Rapgef3 Rap guanine nucleotide exchange factor 3 in Mus musculus

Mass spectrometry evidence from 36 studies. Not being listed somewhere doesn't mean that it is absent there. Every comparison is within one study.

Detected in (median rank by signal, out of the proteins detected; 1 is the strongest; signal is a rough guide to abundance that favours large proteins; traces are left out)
podocytes  #410 of 3500 (1 study)
glomeruli  #840 of 9700 (1 study)
kidney glomerulus  #1400 of 8800 (1 study)
glomerular endothelial cells  #1100 of 4000 (1 study)
mesangial cells  #1700 of 3500 (1 study)
liver endothelial cells  #1900 of 4100 (1 study)
glomerulus  #2200 of 4100 (4 studies, 1600 to 3200)
brain endothelial cells  #2600 of 5500 (3 studies, 1400 to 3700)
kidney  #3400 of 6300 (8 studies, middle half 2900 to 3900)
astrocytes  #3700 of 6800 (2 studies, 3100 to 4300)
forebrain  #4000 of 7600 (1 study)
lung  #4000 of 7000 (5 studies, 3000 to 5500)
liver sinusoidal endothelial cells  #3900 of 6500 (1 study)
heart  #3800 of 5900 (1 study)
liver  #5700 of 11000 (1 study)
brain  #5600 of 10000 (2 studies, 5600 to 5700)
kidney tubules  #4500 of 6600 (1 study)
thalamus  #5600 of 8800 (1 study)
striatum  #5600 of 8800 (1 study)
hepatoma cells  #5600 of 8600 (1 study)

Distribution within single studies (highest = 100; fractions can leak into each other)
podocytes 100, glomerular endothelial cells 36, mesangial cells 17
kidney 100, brain 50, liver 44

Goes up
4 weeks vs 1 week of age — kidney of C57BL/6J mice — 1.9x (n=10)
32 °C vs 37 °C, both in 350 mOsm/l medium — quiescent primary lung fibroblasts from mice, grown to confluence in culture — 1.4x (n=2)

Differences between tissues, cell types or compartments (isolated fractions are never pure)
isolated brain endothelial cells vs full brain tissue — Mus musculus — 25x higher (n=4)
kidney vs brain — Mus musculus — 2x higher (n=2)
kidney vs liver, ZT4 — Mus musculus nuclear extract — quantified only in Kidney ZT4 (n=3)
kidney vs liver, ZT10 — Mus musculus nuclear extract — quantified only in Kidney ZT10 (n=3)
lung vs liver, ZT10 — Mus musculus nuclear extract — quantified only in Lung ZT10 (n=3)
mesangial cells vs endothelial cells — Mus musculus — 2.2x lower (n=5)
podocytes vs endothelial cells — Mus musculus — 2.7x higher (n=5)

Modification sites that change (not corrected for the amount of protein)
S531 phosphorylation (Q8VCC8): 32 °C vs 37 °C, both in 350 mOsm/l medium — quiescent primary lung fibroblasts from mice, grown to confluence in culture — 1.6x higher (n=2)
S859 phosphorylation (Q8VCC8): Fgfr2 lacking exon 18 overexpression vs GFP — mouse NMuMG mammary epithelial cells stably expressing the indicated construct — 1.8x higher (n=4)
T380 phosphorylation (Q8VCC8): 32 °C vs 37 °C, both in 350 mOsm/l medium — quiescent primary lung fibroblasts from mice, grown to confluence in culture — 1.6x higher (n=2)
T380 phosphorylation (Q8VCC8): Fgfr2 lacking exon 18 vs full-length Fgfr2 — mouse NMuMG mammary epithelial cells stably expressing the indicated construct — 1.6x higher (n=4)